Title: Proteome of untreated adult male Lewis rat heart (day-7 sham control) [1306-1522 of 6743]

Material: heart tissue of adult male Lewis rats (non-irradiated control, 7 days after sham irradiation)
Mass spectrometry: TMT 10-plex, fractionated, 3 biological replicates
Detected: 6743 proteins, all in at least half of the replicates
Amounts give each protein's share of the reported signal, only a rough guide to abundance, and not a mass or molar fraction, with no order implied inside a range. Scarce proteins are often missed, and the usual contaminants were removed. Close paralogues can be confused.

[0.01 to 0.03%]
{"Gene": "Aak1", "Accession": "F1LRI7"}
{"Gene": "Abcc1", "Accession": "Q8CG09"}
{"Gene": "Abcf1", "Accession": "Q6MG08"}
{"Gene": "Ablim2", "Accession": "Q6KC51"}
{"Gene": "Acsl6", "Accession": "P33124"}
{"Gene": "Actn3", "Accession": "B2GVB3"}
{"Gene": "Ahsa1", "Accession": "B0BN63"}
{"Gene": "Akr1a1", "Accession": "P51635"}
{"Gene": "Akt2", "Accession": "P47197"}
{"Gene": "Alpl", "Accession": "P08289"}
{"Gene": "Apeh", "Accession": "B2GVB7"}
{"Gene": "Apmap", "Accession": "A0A0G2K6G2"}
{"Gene": "Arl8a", "Accession": "D3ZPP2"}
{"Gene": "Atp6v1b2", "Accession": "P62815"}
{"Gene": "Baz1b", "Accession": "G3V661"}
{"Gene": "Bicd2", "Accession": "Q496Z1"}
{"Gene": "Blvrb", "Accession": "B5DF65"}
{"Gene": "Bphl", "Accession": "Q3B8N9"}
{"Gene": "Btf3", "Accession": "Q5U3Y8"}
{"Gene": "Ca1", "Accession": "B0BNN3"}
{"Gene": "Ca2", "Accession": "P27139"}
{"Gene": "Cab39", "Accession": "A0A0G2JZH0"}
{"Gene": "Cacnb2", "Accession": "Q8VGC3"}
{"Gene": "Capg", "Accession": "Q6AYC4"}
{"Gene": "Cars2", "Accession": "B2GV57"}
{"Gene": "Ccdc47", "Accession": "Q5U2X6"}
{"Gene": "Ccdc93", "Accession": "Q5BJT7"}
{"Gene": "Cd151", "Accession": "Q9QZA6"}
{"Gene": "Cd2ap", "Accession": "F1LRS8"}
{"Gene": "Cdh5", "Accession": "F1M7E5"}
{"Gene": "Cep131", "Accession": "D4AEL8"}
{"Gene": "Cndp2", "Accession": "Q6Q0N1"}
{"Gene": "Cnot1", "Accession": "G3V7M0"}
{"Gene": "Col4a1", "Accession": "F1MA59"}
{"Gene": "Copg1", "Accession": "Q4AEF8"}
{"Gene": "Copg2", "Accession": "A0A0H2UHV9"}
{"Gene": "Cops2", "Accession": "P61203"}
{"Gene": "Csrp1", "Accession": "P47875"}
{"Gene": "Ctps1", "Accession": "B1WC02"}
{"Gene": "Cul3", "Accession": "B5DF89"}
{"Gene": "Cyfip1", "Accession": "D4A8H8"}
{"Gene": "Daam1", "Accession": "D4ABM3"}
{"Gene": "Dctn3", "Accession": "D4A1B8"}
{"Gene": "Ddah2", "Accession": "Q6MG60"}
{"Gene": "Ddost", "Accession": "Q641Y0"}
{"Gene": "Ddx46", "Accession": "Q62780"}
{"Gene": "Dguok", "Accession": "A0A0G2K478"}
{"Gene": "Dhodh", "Accession": "Q63707"}
{"Gene": "Dhx30", "Accession": "A0A0G2JW51"}
{"Gene": "Dync1i2", "Accession": "D3ZU74"}
{"Gene": "Dynll2", "Accession": "Q78P75"}
{"Gene": "Ecsit", "Accession": "Q5XIC2"}
{"Gene": "Eif3d", "Accession": "Q6AYK8"}
{"Gene": "Eif3i", "Accession": "B0BNA7"}
{"Gene": "Eif4a1", "Accession": "Q6P3V8"}
{"Gene": "Eif5", "Accession": "Q07205"}
{"Gene": "Eloc", "Accession": "P83941"}
{"Gene": "Enpp1", "Accession": "Q924C3"}
{"Gene": "Eps15l1", "Accession": "D3ZJR1"}
{"Gene": "Erap1", "Accession": "Q4KMA8"}
{"Gene": "Erp29", "Accession": "P52555"}
{"Gene": "Esd", "Accession": "B0BNE5"}
{"Gene": "Esyt2", "Accession": "D3ZJ32"}
{"Gene": "Fahd1", "Accession": "Q6AYQ8"}
{"Gene": "Fasn", "Accession": "P12785"}
{"Gene": "Flad1", "Accession": "D4A4P4"}
{"Gene": "Foxred1", "Accession": "D3ZEH2"}
{"Gene": "G3bp2", "Accession": "Q6AY21"}
{"Gene": "Gfm2", "Accession": "F1LMZ4"}
{"Gene": "Glod4", "Accession": "Q5I0D1"}
{"Gene": "Glrx3", "Accession": "Q9JLZ1"}
{"Gene": "Gna13", "Accession": "Q6Q7Y5"}
{"Gene": "Golim4", "Accession": "D3ZM57"}
{"Gene": "Gpt", "Accession": "P25409"}
{"Gene": "Gpx3", "Accession": "A0A0G2K531"}
{"Gene": "Grb2", "Accession": "P62994"}
{"Gene": "H1-1", "Accession": "D4A3K5"}
{"Gene": "Hacd1", "Accession": "A1IVX5"}
{"Gene": "Hbs1l", "Accession": "A0A0G2K2P6"}
{"Gene": "Hint1", "Accession": "P62959"}
{"Gene": "Hnrnpul1", "Accession": "D4A962"}
{"Gene": "Hras", "Accession": "P20171"}
{"Gene": "Itga5", "Accession": "A0A0G2K1E2"}
{"Gene": "Kank3", "Accession": "B2RYN8"}
{"Gene": "Kif1b", "Accession": "O88658"}
{"Gene": "Kif1c", "Accession": "F1M9C8"}
{"Gene": "Klc1", "Accession": "P37285"}
{"Gene": "Kpna3", "Accession": "Q56R18"}
{"Gene": "Lars2", "Accession": "A0A0G2K9E5"}
{"Gene": "Ldhd", "Accession": "A0A0G2K1W9"}
{"Gene": "Lima1", "Accession": "F1LR10"}
{"Gene": "LOC100912618", "Accession": "D3ZFY8"}
{"Gene": "Lpp", "Accession": "Q5XI07"}
{"Gene": "Maip1", "Accession": "Q6AY04"}
{"Gene": "Map2k1", "Accession": "Q01986"}
{"Gene": "Mapre2", "Accession": "M0R8A4"}
{"Gene": "Mast4", "Accession": "M0R3L1"}
{"Gene": "Mat2a", "Accession": "F1LRB8"}
{"Gene": "Mcam", "Accession": "Q9EPF2"}
{"Gene": "Mfap5", "Accession": "D3ZJB1"}
{"Gene": "Mfge8", "Accession": "P70490"}
{"Gene": "Mgll", "Accession": "Q8R431"}
{"Gene": "Micos10", "Accession": "B2RYW8"}
{"Gene": "Mlec", "Accession": "A0A0G2K121"}
{"Gene": "Mlf1", "Accession": "D3ZCQ9"}
{"Gene": "Mmaa", "Accession": "D3ZNY3"}
{"Gene": "Mmrn2", "Accession": "D4ABX6"}
{"Gene": "Mpc2", "Accession": "P38718"}
{"Gene": "Mpst", "Accession": "P97532"}
{"Gene": "Mroh1", "Accession": "A0A0G2JV05"}
{"Gene": "Mrpl17", "Accession": "Q6PDW6"}
{"Gene": "Mrpl38", "Accession": "Q5PQN9"}
{"Gene": "Mrpl40", "Accession": "P83565"}
{"Gene": "Mrps34", "Accession": "D4ABM5"}
{"Gene": "Mrps35", "Accession": "D4A9Z6"}
{"Gene": "Mrps5", "Accession": "D3ZYT2"}
{"Gene": "Mrps9", "Accession": "Q5I0K4"}
{"Gene": "Mta2", "Accession": "B2GV01"}
{"Gene": "Mtch1", "Accession": "B0BN30"}
{"Gene": "Myh4", "Accession": "F1LMU0"}
{"Gene": "Myh8", "Accession": "F1M8F6"}
{"Gene": "Nap1l4", "Accession": "A0A0H2UHZ2"}
{"Gene": "Napg", "Accession": "A0A0G2K350"}
{"Gene": "Nbas", "Accession": "F1M0U5"}
{"Gene": "Ndufa3-ps3", "Accession": "M0RB63"}
{"Gene": "Nfu1", "Accession": "D3ZA85"}
{"Gene": "Nhlrc2", "Accession": "D3ZLM5"}
{"Gene": "Niban1", "Accession": "Q9ESN0"}
{"Gene": "Nop56", "Accession": "Q4KLK7"}
{"Gene": "Nt5e", "Accession": "Q66HL0"}
{"Gene": "Optn", "Accession": "Q8R5M4"}
{"Gene": "Otub1", "Accession": "B2RYG6"}
{"Gene": "Pdlim4", "Accession": "M0R4H5"}
{"Gene": "Pgm2", "Accession": "F7FLB2"}
{"Gene": "Phpt1", "Accession": "D3ZP47"}
{"Gene": "Picalm", "Accession": "Q66WT9"}
{"Gene": "Pisd", "Accession": "D3ZAW2"}
{"Gene": "Pitpnb", "Accession": "P53812"}
{"Gene": "Plcd1", "Accession": "G3V9D1"}
{"Gene": "Pnn", "Accession": "D3ZAY8"}
{"Gene": "Pnp", "Accession": "P85973"}
{"Gene": "Pnpla8", "Accession": "D3ZRC4"}
{"Gene": "Ppm1k", "Accession": "A6K136"}
{"Gene": "Ppp1r13l", "Accession": "F1LW07"}
{"Gene": "Ppp2r3a", "Accession": "D3ZLD7"}
{"Gene": "Ppp6c", "Accession": "Q64620"}
{"Gene": "Ppp6r3", "Accession": "D3ZBT9"}
{"Gene": "Prkcd", "Accession": "A0A140UHX0"}
{"Gene": "Prpf19", "Accession": "Q9JMJ4"}
{"Gene": "Prps1", "Accession": "P60892"}
{"Gene": "Psma5", "Accession": "Q6P9V6"}
{"Gene": "Psmb3", "Accession": "P40112"}
{"Gene": "Psmd8", "Accession": "F1LMQ3"}
{"Gene": "Psme2", "Accession": "Q63798"}
{"Gene": "Ptpmt1", "Accession": "G3V7B6"}
{"Gene": "Pura", "Accession": "F1LPS8"}
{"Gene": "Pxn", "Accession": "Q1EG89"}
{"Gene": "Rab11fip5", "Accession": "A0A0G2K1W1"}
{"Gene": "Rab3gap2", "Accession": "D4ABP4"}
{"Gene": "Rab5c", "Accession": "B0BNK1"}
{"Gene": "Rab6a", "Accession": "A0A0H2UHP9"}
{"Gene": "Rabep1", "Accession": "O35550"}
{"Gene": "Rai14", "Accession": "Q5U312"}
{"Gene": "Raly", "Accession": "Q5PQR0"}
{"Gene": "Raph1", "Accession": "D4ADX8"}
{"Gene": "Rcn1", "Accession": "D3ZUB0"}
{"Gene": "Rdh14", "Accession": "D3ZUY0"}
{"Gene": "Rnf213", "Accession": "F1M0R1"}
{"Gene": "Rpl14", "Accession": "Q63507"}
{"Gene": "Rpl18", "Accession": "P12001"}
{"Gene": "Rpl19", "Accession": "P84100"}
{"Gene": "Rpl30", "Accession": "P62890"}
{"Gene": "Rps25", "Accession": "A0A0H2UHU0"}
{"Gene": "Rps6ka3", "Accession": "D3Z8E0"}
{"Gene": "Ruvbl2", "Accession": "Q4QQS4"}
{"Gene": "Sars1", "Accession": "Q6P799"}
{"Gene": "Sart3", "Accession": "D3ZAS8"}
{"Gene": "Sec16a", "Accession": "D3ZN76"}
{"Gene": "Sec23ip", "Accession": "G3V8Q8"}
{"Gene": "Sf3b3", "Accession": "E9PT66"}
{"Gene": "Sfrs7", "Accession": "Q4KLJ1"}
{"Gene": "Sgpl1", "Accession": "Q8CHN6"}
{"Gene": "Shroom3", "Accession": "F1LP26"}
{"Gene": "Sirt2", "Accession": "A0A0G2JWM2"}
{"Gene": "Smtn", "Accession": "D4ABA5"}
{"Gene": "Stbd1", "Accession": "Q5FVN1"}
{"Gene": "Stoml2", "Accession": "Q4FZT0"}
{"Gene": "Strn", "Accession": "G3V6L8"}
{"Gene": "Stub1", "Accession": "A6HD62"}
{"Gene": "Stx12", "Accession": "G3V7P1"}
{"Gene": "Sugp2", "Accession": "D3ZJH2"}
{"Gene": "Tcerg1", "Accession": "B5DEZ4"}
{"Gene": "Tmed2", "Accession": "Q63524"}
{"Gene": "Tmem11", "Accession": "B0BN86"}
{"Gene": "Tmem143", "Accession": "A0A0G2K513"}
{"Gene": "Tmod4", "Accession": "D3ZSG3"}
{"Gene": "Tmx2", "Accession": "Q5XIK2"}
{"Gene": "Tnks1bp1", "Accession": "D3ZF26"}
{"Gene": "Tomm34", "Accession": "Q3KRD5"}
{"Gene": "Top1", "Accession": "A0A0G2K3V7"}
{"Gene": "Tpm1", "Accession": "P04692"}
{"Gene": "Trappc8", "Accession": "F1M9W9"}
{"Gene": "Trim28", "Accession": "O08629"}
{"Gene": "Trim5", "Accession": "Q6AYT1"}
{"Gene": "Trnt1", "Accession": "Q4VBH2"}
{"Gene": "Ttc38", "Accession": "D4ACL2"}
{"Gene": "Ube2g2", "Accession": "B2RYD0"}
{"Gene": "Ube2l3", "Accession": "B2RZA9"}
{"Gene": "Ube2m", "Accession": "D3ZNQ6"}
{"Gene": "Ubr3", "Accession": "D4A7F0"}
{"Gene": "Ufl1", "Accession": "B2GV24"}
{"Gene": "Uqcc1", "Accession": "Q32Q54"}
{"Gene": "Uqcc2", "Accession": "B5DFN3"}
{"Gene": "Vps26a", "Accession": "Q6AY86"}
{"Gene": "Vps36", "Accession": "B1H248"}
{"Gene": "Vps4a", "Accession": "Q793F9"}
{"Gene": "Ybx1", "Accession": "Q3ZAV2"}